Plekha3, Pleckstrin homology domain-containing family A member 3, Mus musculus [Q9ERS4]

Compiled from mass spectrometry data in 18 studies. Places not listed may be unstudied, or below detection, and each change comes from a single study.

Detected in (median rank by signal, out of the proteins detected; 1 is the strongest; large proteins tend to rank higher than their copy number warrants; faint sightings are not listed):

  MII oocytes; no. 2500 of 5200 (2 studies, 2300 to 2700)
  late 1-cell embryo; no. 2800 of 5200 (2 studies, 2700 to 3000)
  late 2-cell embryo; no. 3000 of 5200 (2 studies, 2800 to 3200)
  epididymal white adipose tissue; no. 3000 of 4400 (1 study)
  Hepa 1-6 cells; no. 4300 of 7800 (1 study)
  glomerulus; no. 4100 of 6300 (1 study)
  MIN6 cells; no. 4800 of 8300 (1 study)
  kidney glomerulus; no. 5500 of 8800 (1 study)
  embryonic fibroblasts; no. 5400 of 8500 (4 studies, 4300 to 5500)

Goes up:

  methyl beta-cyclodextrin (6 h) vs vehicle — membrane fraction of bone marrow cells from INR leukemic mice cultured ex vivo — 1.5× (n=3)
  FOXK1 overexpression vs empty vector, both activated with CD3/CD28 for 48 h — primary CD4+ T cells from mice transduced with a Foxk1 vector vs primary CD4+ T cells from mice transduced with an empty vector — 1.8× (n=4)
  CD3/CD28 activation for 48 h vs non-stimulated, empty vector — primary CD4+ T cells from mice transduced with an empty vector — 2.1× (n=4)
  interleukin-4 (24 h) vs untreated, in wild type cells — immortalized adult-derived mouse microglial (IMG) cells — 1.6× (n=3)
  hepatocyte Tsc1 knockout with RagA GTP vs wild type — livers of adult female mice after 24 h fasting — 1.4× (n=4)
  postnatal day 15 vs day 10 — oocytes isolated from mouse ovaries — 1.6× (n=6)

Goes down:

  Compound 27 Elovl1 inhibitor (7 days) vs vehicle — membrane fraction of bone marrow cells from INR leukemic mice co-cultured with bone marrow endothelial cells — 2× (n=3)
  CYLD-deficient vs wild-type, day 4 of reprogramming — mouse embryonic fibroblasts and early iPSC colonies during reprogramming with Yamanaka factors — 1.7× (n=3)
  450 mOsm/l medium vs 350 mOsm/l control, both at 37 °C — quiescent primary lung fibroblasts from mice, grown to confluence in culture — 1.3× (n=2)

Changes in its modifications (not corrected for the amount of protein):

  S211 phosphorylation (Q9ERS4): TrkC D240A;D242A knock-in vs wild type — cortex of 4-6 week-old mice — 1.6× lower (n=4)